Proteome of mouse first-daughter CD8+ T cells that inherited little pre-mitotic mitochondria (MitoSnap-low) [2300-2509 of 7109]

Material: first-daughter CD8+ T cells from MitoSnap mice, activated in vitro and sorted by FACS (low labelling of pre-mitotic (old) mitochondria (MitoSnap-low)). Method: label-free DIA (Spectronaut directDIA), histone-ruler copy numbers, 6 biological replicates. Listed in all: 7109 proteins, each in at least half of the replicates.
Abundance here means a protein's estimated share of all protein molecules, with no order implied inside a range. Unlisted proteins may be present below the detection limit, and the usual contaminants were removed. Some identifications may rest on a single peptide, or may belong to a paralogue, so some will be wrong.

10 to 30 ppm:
- Abi1 Abl interactor 1
- Abt1 Activator of basal transcription 1
- Actr10 Actin-related protein 10
- Actr3b Actin-related protein 3B
- Ado 2-aminoethanethiol dioxygenase
- Afg2a ATPase family gene 2 protein homolog A
- Agpat3 1-acyl-sn-glycerol-3-phosphate acyltransferase gamma
- Aldh2 Aldehyde dehydrogenase, mitochondrial
- Arhgef6 Rho guanine nucleotide exchange factor 6
- Arid4a AT-rich interactive domain-containing protein 4A
- Arpc1a Actin-related protein 2/3 complex subunit 1A
- Ash2l Set1/Ash2 histone methyltransferase complex subunit ASH2
- Atp6v1c1 V-type proton ATPase subunit C 1
- Bag2 BAG family molecular chaperone regulator 2
- Bcap29 B-cell receptor-associated protein 29
- Blvrb Flavin reductase (NADPH)
- Capn2 Calpain-2 catalytic subunit
- Cbl E3 ubiquitin-protein ligase CBL
- Ccdc22 Coiled-coil domain-containing protein 22
- Ccdc43 Coiled-coil domain-containing protein 43
- Ccs Copper chaperone for superoxide dismutase
- Cdc42se2 CDC42 small effector protein 2
- Cers2 Ceramide synthase 2
- Cetn3 Centrin-3
- Chek1 Serine/threonine-protein kinase Chk1
- Chrac1 Chromatin accessibility complex protein 1
- Ciao1 Probable cytosolic iron-sulfur protein assembly protein CIAO1
- Cks2 Cyclin-dependent kinases regulatory subunit 2
- Clp1 Polyribonucleotide 5'-hydroxyl-kinase Clp1
- Clpb Mitochondrial disaggregase
- Clptm1 Putative lipid scramblase CLPTM1
- Clpx ATP-dependent clpX-like chaperone, mitochondrial
- Commd6 COMM domain-containing protein 6
- Coro2a Coronin-2A
- Ctsc Dipeptidyl peptidase 1
- Cul4b Cullin-4B
- Cul5 Cullin-5
- Dctn1 Dynactin subunit 1
- Dctn4 Dynactin subunit 4
- Ddx24 ATP-dependent RNA helicase DDX24
- Ddx41 Probable ATP-dependent RNA helicase DDX41
- Ddx50 ATP-dependent RNA helicase DDX50
- Derl1 Derlin-1
- Dhodh Dihydroorotate dehydrogenase (quinone), mitochondrial
- Dhrs1 Dehydrogenase/reductase SDR family member 1
- Dhrs7 Dehydrogenase/reductase SDR family member 7
- Dhx30 ATP-dependent RNA helicase DHX30
- Dhx33 ATP-dependent RNA helicase DHX33
- Dhx36 ATP-dependent DNA/RNA helicase DHX36
- Dnaaf10 Dynein axonemal assembly factor 10
- Dnph1 5-hydroxymethyl-dUMP N-hydrolase
- Dtd1 D-aminoacyl-tRNA deacylase 1
- Dtx3l E3 ubiquitin-protein ligase DTX3L
- Echdc1 Ethylmalonyl-CoA decarboxylase
- Edc3 Enhancer of mRNA-decapping protein 3
- Eif2d Eukaryotic translation initiation factor 2D
- Emc2 ER membrane protein complex subunit 2
- Eml4 Echinoderm microtubule-associated protein-like 4
- Esf1 ESF1 homolog
- Esyt2 Extended synaptotagmin-2
- FAM120A Constitutive coactivator of PPAR-gamma-like protein 1
- Fcf1 rRNA-processing protein FCF1 homolog
- Fosl2 Fos-related antigen 2
- Foxp1 Forkhead box protein P1
- Gimap1 GTPase IMAP family member 1
- Gimap8 GTPase IMAP family member 8
- Gins3 DNA replication complex GINS protein PSF3
- Gins4 DNA replication complex GINS protein SLD5
- Git2 ARF GTPase-activating protein GIT2
- Gmds GDP-mannose 4,6 dehydratase
- Gnas Guanine nucleotide-binding protein G(s) subunit alpha isoforms XLas
- Gnl1 Guanine nucleotide-binding protein-like 1
- Gnpda2 Glucosamine-6-phosphate deaminase 2
- Gpkow G-patch domain and KOW motifs-containing protein
- Gsk3b Glycogen synthase kinase-3 beta
- Gusb Beta-glucuronidase
- Hdgfl3 Hepatoma-derived growth factor-related protein 3
- Hdhd2 Haloacid dehalogenase-like hydrolase domain-containing protein 2
- Hgh1 Protein HGH1 homolog
- Hirip3 HIRA-interacting protein 3
- Htatip2 Protein HTATIP2
- Iap IgE-binding protein
- Iars2 Isoleucine--tRNA ligase, mitochondrial
- Idh1 Isocitrate dehydrogenase [NADP] cytoplasmic
- Incenp Inner centromere protein
- Ipo9 Importin-9
- Irf3 Interferon regulatory factor 3
- Iscu Iron-sulfur cluster assembly enzyme ISCU
- Kif15 Kinesin-like protein KIF15
- Kif4 Chromosome-associated kinesin KIF4
- Kifc1 Kinesin-like protein KIFC1
- Kpna6 Importin subunit alpha-7
- Lamp2 Lysosome-associated membrane glycoprotein 2
- Lims1 LIM and senescent cell antigen-like-containing domain protein 1
- LRWD1 Leucine-rich repeat and WD repeat-containing protein 1
- Map1lc3b Microtubule-associated protein 1 light chain 3 beta
- Map2k4 Dual specificity mitogen-activated protein kinase kinase 4
- Map4k1 Mitogen-activated protein kinase kinase kinase kinase 1
- Med4 Mediator of RNA polymerase II transcription subunit 4
- Mfap1a/Mfap1b Microfibrillar-associated protein 1A
- Mff Mitochondrial fission factor
- Mrfap1 MORF4 family-associated protein 1
- Mrpl10 Large ribosomal subunit protein uL10m
- Mrpl18 Large ribosomal subunit protein uL18m
- Mrpl19 Large ribosomal subunit protein bL19m
- Mrpl44 Large ribosomal subunit protein mL44
- Mrpl47 Large ribosomal subunit protein uL29m
- Mrps25 Small ribosomal subunit protein mS25
- Mrps7 Small ribosomal subunit protein uS7m
- Mrps9 Small ribosomal subunit protein uS9m
- Mtx1 Metaxin-1
- Mtx2 Metaxin-2
- Myef2 Myelin expression factor 2
- Ndfip1 NEDD4 family-interacting protein 1
- Ndufs4 NADH dehydrogenase [ubiquinone] iron-sulfur protein 4, mitochondrial
- Ndufs7 NADH dehydrogenase [ubiquinone] iron-sulfur protein 7, mitochondrial
- Nelfb Negative elongation factor B
- Niban1 Protein Niban 1
- Nkrf NF-kappa-B-repressing factor
- Nmes1 Normal mucosa of esophagus-specific gene 1 protein
- Nsmce3 Non-structural maintenance of chromosomes element 3 homolog
- Nt5c2 Cytosolic purine 5'-nucleotidase
- Ntpcr Cancer-related nucleoside-triphosphatase homolog
- Otud6b Deubiquitinase OTUD6B
- Otulin Ubiquitin thioesterase otulin
- Papola Poly(A) polymerase alpha
- Pcca Propionyl-CoA carboxylase alpha chain, mitochondrial
- Pcid2 PCI domain-containing protein 2
- Pdcd2 Programmed cell death protein 2
- Pdk3 [Pyruvate dehydrogenase (acetyl-transferring)] kinase isozyme 3, mitochondrial
- Pds5b Sister chromatid cohesion protein PDS5 homolog B
- Pfkfb2 6-phosphofructo-2-kinase/fructose-2,6-bisphosphatase 2
- Plk1 Serine/threonine-protein kinase PLK1
- Pnpt1 Polyribonucleotide nucleotidyltransferase 1, mitochondrial
- Ppil2 RING-type E3 ubiquitin-protein ligase PPIL2
- Ppip5k1 Inositol hexakisphosphate and diphosphoinositol-pentakisphosphate kinase 1
- Ppm1a Protein phosphatase 1A
- Ppp1r11 E3 ubiquitin-protein ligase PPP1R11
- Ppp1r18 Phostensin
- Ppp1r2 Protein phosphatase inhibitor 2
- Ppwd1 Peptidylprolyl isomerase domain and WD repeat-containing protein 1
- Preb Guanine nucleotide-exchange factor SEC12
- Prkag1 5'-AMP-activated protein kinase subunit gamma-1
- Prmt3 Protein arginine N-methyltransferase 3
- Prmt6 Protein arginine N-methyltransferase 6
- Psmd10 26S proteasome non-ATPase regulatory subunit 10
- Ptpn11 Tyrosine-protein phosphatase non-receptor type 11
- Q6PIU9 Uncharacterized protein FLJ45252 homolog
- Qki KH domain-containing RNA-binding protein QKI
- Rab9a Ras-related protein Rab-9A
- Rad18 E3 ubiquitin-protein ligase RAD18
- Rad50 DNA repair protein RAD50
- Rala Ras-related protein Ral-A
- Rbbp5 Retinoblastoma-binding protein 5
- Rbm10 RNA-binding protein 10
- Rbm12 RNA-binding protein 12
- Rbm34 RNA-binding protein 34
- Rcn2 Reticulocalbin-2
- Rhof Rho-related GTP-binding protein RhoF
- Rilpl2 RILP-like protein 2
- Ripk1 Receptor-interacting serine/threonine-protein kinase 1
- Rmdn3 Regulator of microtubule dynamics protein 3
- Rpe Ribulose-phosphate 3-epimerase
- Sap30bp SAP30-binding protein
- Sdad1 Protein SDA1 homolog
- Senp3 Sentrin-specific protease 3
- Sfxn3 Sideroflexin-3
- Sgpl1 Sphingosine-1-phosphate lyase 1
- Sigmar1 Sigma non-opioid intracellular receptor 1
- Sin3a Paired amphipathic helix protein Sin3a
- Slc16a3 Monocarboxylate transporter 4
- Snap23 Synaptosomal-associated protein 23
- Snap29 Synaptosomal-associated protein 29
- Sparc SPARC
- Stap1 Signal-transducing adaptor protein 1
- Stim1 Stromal interaction molecule 1
- Stk10 Serine/threonine-protein kinase 10
- Stk17b Serine/threonine-protein kinase 17B
- Stt3b Dolichyl-diphosphooligosaccharide--protein glycosyltransferase subunit STT3B
- Stub1 E3 ubiquitin-protein ligase CHIP
- Stx12 Syntaxin-12
- Suz12 Polycomb protein Suz12
- Szrd1 SUZ RNA-binding domain-containing
- Tbc1d10c Carabin
- Tbrg4 FAST kinase domain-containing protein 4
- Tceanc2 Transcription elongation factor A N-terminal and central domain-containing protein 2
- Tfip11 Tuftelin-interacting protein 11
- Thyn1 Thymocyte nuclear protein 1
- Tnfaip8l2 Tumor necrosis factor alpha-induced protein 8-like protein 2
- Tradd Tumor necrosis factor receptor type 1-associated DEATH domain protein
- Trappc6b Trafficking protein particle complex subunit 6B
- Trmt5 tRNA (guanine(37)-N(1))-methyltransferase
- Uba5 Ubiquitin-like modifier-activating enzyme 5
- Ubash3a Ubiquitin-associated and SH3 domain-containing protein A
- Ube3a Ubiquitin-protein ligase E3A
- Ubxn7 UBX domain-containing protein 7
- Ugp2 UTP--glucose-1-phosphate uridylyltransferase
- Unc45a Protein unc-45 homolog A
- Usp36 Ubiquitin carboxyl-terminal hydrolase 36
- Utp20 Small subunit processome component 20 homolog
- Utp25 U3 small nucleolar RNA-associated protein 25 homolog
- Vma12 Vacuolar ATPase assembly protein VMA12
- Vps28 Vacuolar protein sorting-associated protein 28 homolog
- Vti1b Vesicle transport through interaction with t-SNAREs homolog 1B
- Wdr4 tRNA (guanine-N(7)-)-methyltransferase non-catalytic subunit WDR4
- Xpot Exportin-T
- Zc3h14 Zinc finger CCCH domain-containing protein 14
- Zc3h18 Zinc finger CCCH domain-containing protein 18
- Zng1 Zinc-regulated GTPase metalloprotein activator 1
- Znhit6 Box C/D snoRNA protein 1